CTHT_0052770 – type I protein arginine methyltransferase, Chaetomium thermophilum

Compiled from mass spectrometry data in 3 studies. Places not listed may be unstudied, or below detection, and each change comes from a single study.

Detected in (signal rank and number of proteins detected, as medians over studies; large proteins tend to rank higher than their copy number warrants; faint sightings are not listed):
cultured cells  #560 of 5000 (1 study)
mycelium  #1100 of 3700 (1 study)

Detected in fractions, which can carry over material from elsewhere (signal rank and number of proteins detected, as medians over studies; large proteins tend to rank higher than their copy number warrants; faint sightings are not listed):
cultured cells, high-molecular-weight SEC fractions  #470 of 3000 (1 study)